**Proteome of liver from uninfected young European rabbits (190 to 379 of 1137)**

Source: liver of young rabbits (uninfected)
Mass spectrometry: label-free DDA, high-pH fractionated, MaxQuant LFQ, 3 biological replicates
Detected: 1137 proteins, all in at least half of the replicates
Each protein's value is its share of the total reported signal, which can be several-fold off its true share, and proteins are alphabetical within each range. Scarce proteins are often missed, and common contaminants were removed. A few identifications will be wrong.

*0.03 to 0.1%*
A0A5F9C312 Aldo_ket_red domain-containing protein
A0A5F9D345 Non-POU domain-containing octamer-binding protein
A0A5F9DDY0 Aminomethyltransferase folate-binding domain-containing protein
AADAT Aminoadipate aminotransferase
ABAT (S)-3-amino-2-methylpropionate transaminase
ABHD14B Abhydrolase domain containing 14B
ACADVL Acyl-CoA dehydrogenase very long chain
ACSS2 Propionate--CoA ligase
ADAM2 Disintegrin and metalloproteinase domain-containing protein 2
AGL Glycogen debranching enzyme
AHSG Alpha-2-HS-glycoprotein
AKR1B10 Aldo-keto reductase family 1 member B10
ALAD Delta-aminolevulinic acid dehydratase
ALDH3A2 Aldehyde dehydrogenase 3 family member A2
ALDH4A1 Multifunctional fusion protein
ANXA6 Annexin
ARG1 Arginase-1
ATP5PO ATP synthase peripheral stalk subunit OSCP
BDH1 3-hydroxybutyrate dehydrogenase 1
CA2 Carbonic anhydrase 2
CALR Calreticulin
CCT3 T-complex protein 1 subunit gamma
CCT8 CCT-theta
CES3 Carboxylic ester hydrolase
CP Ceruloplasmin
CRYL1 Lambda-crystallin
CYB5R3 NADH-cytochrome b5 reductase
CYP2C2 unspecific monooxygenase
CYP2C3 Cytochrome P450 2C3
CYP4A7 Cytochrome P450 4A7
DDX17 RNA helicase
DHDH Trans-1,2-dihydrobenzene-1,2-diol dehydrogenase
DHRS1 Dehydrogenase/reductase 1
DPYSL2 Dihydropyrimidinase-related protein 2
ECI1 Enoyl-CoA delta isomerase 1
ETFB Electron transfer flavoprotein subunit beta
FDPS Farnesyl diphosphate synthase
FMO5 Flavin-containing monooxygenase 5
G1SCE7 Trifunctional enzyme subunit beta, mitochondrial
G1SCP8 FERM domain-containing protein
G1SN05 RNA helicase
G1SS91 C4a anaphylatoxin
G1TDC3 Gal_mutarotas_2 domain-containing protein
G1TIW6 Carbonyl reductase [NADPH] 1
G1TLA5 Aldo_ket_red domain-containing protein
GALM Aldose 1-epimerase
GBE1 1,4-alpha-glucan branching enzyme
GGH Folate gamma-glutamyl hydrolase
GLYAT Glycine N-acyltransferase
GLYCTK Glycerate kinase
GNMT Glycine N-methyltransferase
GPI Glucose-6-phosphate isomerase
GSS Glutathione synthetase
H2AZ2 Histone H2A.V
HADHA Enoyl-CoA hydratase
HAO1 Hydroxyacid oxidase 1
HSD11B1 11-beta-hydroxysteroid dehydrogenase 1
HSD17B11 Hydroxysteroid 17-beta dehydrogenase 11
HSD17B13 Hydroxysteroid 17-beta dehydrogenase 13
HSP90B1 Endoplasmin
HSPA5 78 kDa glucose-regulated protein
ILF2 Interleukin enhancer binding factor 2
ITIH1 Inter-alpha-trypsin inhibitor heavy chain 1
KYAT3 Cysteine-S-conjugate beta-lyase 2
LOC100341006 60S ribosomal protein L7a
LOC100343254 Retinol dehydrogenase 16
LOC100348527 Cytochrome P450
MDH1 Malate dehydrogenase
MT-ATP8 ATP synthase F(0) complex subunit 8
NCL Nucleolin
NQO1 NAD(P)H quinone dehydrogenase 1
PAH Phe-4-monooxygenase
PCCB Propionyl-CoA carboxylase subunit beta
PES1 Pescadillo homolog
PHGDH D-3-phosphoglycerate dehydrogenase
PNP Purine nucleoside phosphorylase
PON1 Serum paraoxonase/arylesterase 1
PRDX6 Peroxiredoxin 6
PRELP Proline and arginine rich end leucine rich repeat protein
QDPR Quinoid dihydropteridine reductase
QPRT Nicotinate-nucleotide pyrophosphorylase [carboxylating]
RACK1 Small ribosomal subunit protein RACK1
RPL10A Large ribosomal subunit protein uL1
RPL15 Large ribosomal subunit protein eL15
RPL22 Large ribosomal subunit protein eL22
RPL23 Large ribosomal subunit protein uL14
RPL3 Large ribosomal subunit protein uL3
RPL36 Large ribosomal subunit protein eL36
RPL8 Large ribosomal subunit protein uL2
RPS11 Small ribosomal subunit protein uS17
RPS13 Small ribosomal subunit protein uS15
RPS15A Small ribosomal subunit protein uS8
RPS16 Small ribosomal subunit protein uS9
RPS25 Small ribosomal subunit protein eS25
SND1 Staphylococcal nuclease domain-containing protein
SULT2A1 Sulfotransferase
TGM2 Transglutaminase 2
TRIM3 Hemopexin
UBA1 Ubiquitin-like modifier-activating enzyme 1
UGT2B14 UDP-glucuronosyltransferase 2B14
UGT2B16 UDP-glucuronosyltransferase
UROC1 Imidazolonepropionate hydrolase
VCP 15S Mg(2+)-ATPase p97 subunit
YBX1 Y-box-binding protein 1

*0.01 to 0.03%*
A0A5F9C4J3 VWFA domain-containing protein
A0A5F9CN86 Polyadenylate-binding protein
A0A5F9DGC1 Glutathione transferase
ACAD10 Acyl-CoA dehydrogenase family member 10
ACSL5 Acyl-CoA synthetase long chain family member 5
ADH5 Alcohol dehydrogenase class-3
AGT Angiotensin 1-10
AMDHD1 Amidohydrolase domain-containing protein 1
APMAP Adipocyte plasma membrane-associated protein
APOA1 Apolipoprotein A-I
BLMH Bleomycin hydrolase
BLVRB Biliverdin reductase B
BRCA1 BRCA1 DNA repair associated
C3 Complement C3 alpha chain
CAP1 Adenylyl cyclase-associated protein
CARKD ATP-dependent (S)-NAD(P)H-hydrate dehydratase
CCT4 T-complex protein 1 subunit delta
CCT7 T-complex protein 1 subunit eta
CMBL Carboxymethylenebutenolidase homolog
CPT2 Carnitine palmitoyltransferase 2
CSNK2A1 Casein kinase II subunit alpha
CTH Cystathionine gamma-lyase
CYP2B5 Cytochrome P450 2B5
CYP2C30 Cytochrome P450 2C30
DAD1 Dolichyl-diphosphooligosaccharide--protein glycosyltransferase subunit DAD1
ETFA Electron transfer flavoprotein subunit alpha
FTL Ferritin light chain
G1SFL7 Sulfotransferase
G1SPR2 Aldo_ket_red domain-containing protein
G1SU45 Aldedh domain-containing protein
G1SYA5 S-formylglutathione hydrolase
G1T782 Pyr_redox_2 domain-containing protein
G1T7P3 Carboxylic ester hydrolase
G1TCQ2 Fatty acid-binding protein 1
G1TKE8 PKS_ER domain-containing protein
G1TKG2 Isochorismatase domain-containing protein
G1TNS4 Tubulin alpha chain
G1TXQ6 ADP-ribosylation factor
G1U5N7 RRM domain-containing protein
G1U6R8 Alpha-2-macroglobulin
G1U9P0 Peroxisomal 2,4-dienoyl-CoA reductase [(3E)-enoyl-CoA-producing]
GSR Glutathione-disulfide reductase
H6PD GDH/6PGL endoplasmic bifunctional protein
HAAO 3-hydroxyanthranilate 3,4-dioxygenase
HACL1 2-hydroxyacyl-CoA lyase 1
HDHD3 Haloacid dehalogenase-like hydrolase domain-containing protein 3
HIBADH 3-hydroxyisobutyrate dehydrogenase
HNRNPK Heterogeneous nuclear ribonucleoprotein K
HNRNPL Heterogeneous nuclear ribonucleoprotein L
HOGA1 4-hydroxy-2-oxoglutarate aldolase, mitochondrial
HP1BP3 Heterochromatin protein 1-binding protein 3
HSP90AB1 Heat shock protein HSP 90-beta
HSPD1 60 kDa chaperonin
HYOU1 Hypoxia up-regulated 1
ICE2 Annexin
ITIH2 Inter-alpha-trypsin inhibitor heavy chain 2
IVD Butyryl-CoA dehydrogenase
KHDRBS1 KH RNA binding domain containing, signal transduction associated 1
KYNU Kynureninase
LIPA Lipase
LOC100357112 Glyoxylate reductase/hydroxypyruvate reductase
LOC100357474 Carboxylic ester hydrolase
LSS Terpene cyclase/mutase family member
LTF Lactotransferrin
MMUT Methylmalonyl-CoA isomerase
NIT2 Nitrilase family member 2
NSDHL NAD(P) dependent steroid dehydrogenase-like
PDIA3 Protein disulfide-isomerase
PDIA4 Protein disulfide-isomerase
PGRMC1 Progesterone receptor membrane component 1
PLG Plasminogen
PPIA Peptidyl-prolyl cis-trans isomerase A
RPL13A Large ribosomal subunit protein uL13
RPLP0 Large ribosomal subunit protein uL10
RPS18 Small ribosomal subunit protein uS13
RRBP1 Ribosome binding protein 1
SCP2 Sterol carrier protein 2
SERPINH1 Collagen-binding protein
SFPQ Splicing factor proline and glutamine rich
SLC27A2 Solute carrier family 27 member 2
SLC45A2 Solute carrier family 45 member 2
SPR Sepiapterin reductase
STARD10 StAR related lipid transfer domain containing 10
SUCLG2 Succinate--CoA ligase
TP53I3 Tumor protein p53 inducible protein 3
TUBB Tubulin beta chain